## C30H6.9 – Altered inheritance of mitochondria protein 36, mitochondrial in Caenorhabditis elegans

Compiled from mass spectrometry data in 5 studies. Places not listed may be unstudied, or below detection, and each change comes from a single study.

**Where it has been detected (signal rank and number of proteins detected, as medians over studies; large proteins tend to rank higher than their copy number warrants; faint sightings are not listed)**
whole organism: #2600 of 4500 (2 studies, 2400 to 2700)
whole body: #3300 of 5100 (2 studies, 3100 to 3500)

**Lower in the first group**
UV-B (60 mJ/cm2, 6 h) vs mock treatment, in whole L1 larvae of Caenorhabditis elegans lin-52(n771) mutants: 1.9x (n=5)